MYH9 – Myosin heavy chain 9, Sus scrofa

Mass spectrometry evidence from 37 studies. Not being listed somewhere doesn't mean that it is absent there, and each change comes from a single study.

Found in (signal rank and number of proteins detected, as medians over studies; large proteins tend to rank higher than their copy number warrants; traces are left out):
* granulosa cells	rank 1 of 3700 (2 studies)
* anterior pituitary cells	rank 3 of 6400 (1 study)
* lung upper lobe	rank 6 of 2900 (1 study)
* peripheral blood mononuclear cells	rank 7 of 2800 (1 study)
* lung lower lobe	rank 8 of 3200 (1 study)
* airway leukocytes	rank 16 of 2400 (1 study)
* lung	rank 24 of 4200 (2 studies, 10 to 39)
* bladder urothelium	rank 11 of 490 (1 study)
* lung	rank 40 of 2800 (2 studies, 14 to 67)
* pancreatic ductal organoids	rank 87 of 8300 (1 study)
* glomerulus	rank 43 of 1400 (1 study)
* right ventricle	rank 88 of 5000 (1 study)
* proximal colon	rank 85 of 3500 (1 study)
* left ventricle	rank 110 of 5000 (1 study)
* cecum	rank 120 of 3500 (1 study)
* right atrium	rank 140 of 5200 (1 study)
* stomach pylorus	rank 120 of 3000 (1 study)
* left atrium	rank 190 of 5200 (1 study)
* pancreas	rank 220 of 6500 (2 studies, 190 to 250)
* jejunum	rank 190 of 3500 (1 study)
* ileum	rank 210 of 3300 (1 study)
* skeletal muscle	rank 190 of 1900 (2 studies, 47 to 340)
* caudate nucleus	rank 340 of 5100 (1 study)
* duodenum	rank 320 of 3500 (1 study)
* cerebral cortex	rank 400 of 4600 (1 study)
* distal colon	rank 340 of 3200 (1 study)
* liver	rank 390 of 3700 (2 studies, 110 to 680)
* heart	rank 330 of 2400 (1 study)
* breast	rank 330 of 2200 (1 study)
* kidney	rank 420 of 3300 (1 study)
* blood plasma	rank 240 of 1000 (1 study)
* endometrium	rank 700 of 5100 (1 study)
* longissimus dorsi muscle	rank 790 of 5100 (1 study)
* fermented sausage (Sus scrofa with Lactococcus lactis)	rank 530 of 1900 (1 study)
* heart left ventricle	rank 610 of 2400 (2 studies, 240 to 990)
* heart	rank 540 of 1400 (1 study)
* IPEC-J2 cells	rank 1200 of 2000 (1 study)

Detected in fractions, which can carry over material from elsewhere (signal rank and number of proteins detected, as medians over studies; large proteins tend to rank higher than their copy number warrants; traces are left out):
* oviductal fluid, extracellular vesicles	rank 14 of 180 (1 study)
* gastric parietal cells, tubulovesicles	rank 97 of 2400 (1 study)
* small intestine, decellularized extracellular matrix	rank 63 of 730 (1 study)
* gastric parietal cells, stimulation-associated vesicles	rank 200 of 2400 (1 study)
* liver, microsomes	rank 230 of 1800 (1 study)
* kidney, cytosol	rank 220 of 1600 (1 study)
* liver, microsomes	rank 260 of 1600 (1 study)
* liver, cytosol	rank 250 of 1300 (1 study)
* breast, decellularized extracellular matrix	rank 260 of 1300 (1 study)

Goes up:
* adult pig vs piglet source tissue — decellularized stomach extracellular matrix from pigs — 3-fold (n=3)

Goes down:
* abdominal sepsis with early APRV vs sham laparotomy — blood plasma of female Yorkshire pigs depleted of abundant proteins, 36 h into the experiment — 4.4-fold (n=4)